== Fibp, isoform K (Fibp), Drosophila melanogaster ==

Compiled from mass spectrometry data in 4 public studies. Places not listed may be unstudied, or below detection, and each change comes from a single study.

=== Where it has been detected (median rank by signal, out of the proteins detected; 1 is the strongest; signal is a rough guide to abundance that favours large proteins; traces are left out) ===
• prepupa — rank 3200 of 6900 (1 study)
• head — rank 3100 of 5800 (2 studies, 2400 to 3700)
• larva — rank 3500 of 5000 (1 study)

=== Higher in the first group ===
• fat body of third instar Drosophila melanogaster larvae | POLγ exonuclease-deficient mtDNA mutator vs tamas wild-type control | 3.3-fold (n=4)